== A0A2K5UVG7, Reticulon in Macaca fascicularis ==

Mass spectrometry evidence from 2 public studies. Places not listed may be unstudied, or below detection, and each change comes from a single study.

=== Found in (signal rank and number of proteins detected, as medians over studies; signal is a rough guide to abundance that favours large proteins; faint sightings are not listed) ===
- cerebral cortex  rank 1600 of 5300 (1 study)
- spinal cord  rank 2200 of 5200 (1 study)

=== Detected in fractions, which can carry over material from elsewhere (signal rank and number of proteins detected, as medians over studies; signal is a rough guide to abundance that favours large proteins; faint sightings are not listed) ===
- cerebral cortex, synaptosomes  rank 77 of 7900 (1 study)